Putative glycerol-3-phosphate transporter 1 (At3g47420), Arabidopsis thaliana [Q9C5L3]

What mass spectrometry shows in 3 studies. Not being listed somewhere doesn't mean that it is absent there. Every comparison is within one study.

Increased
- nitrogen starvation vs control with nitrogen, in Arabidopsis thaliana Col-0 plants: 2.8x (n=4)

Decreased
- 48 h phosphate resupply vs continued phosphate starvation, in roots of Arabidopsis thaliana seedlings: 3.3x (n=4)

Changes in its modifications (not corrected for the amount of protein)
- S283 phosphorylation (Q9C5L3): phosphate vs phosphate-starved, in Arabidopsis thaliana suspension cell cultures: quantified only in starved (n=4)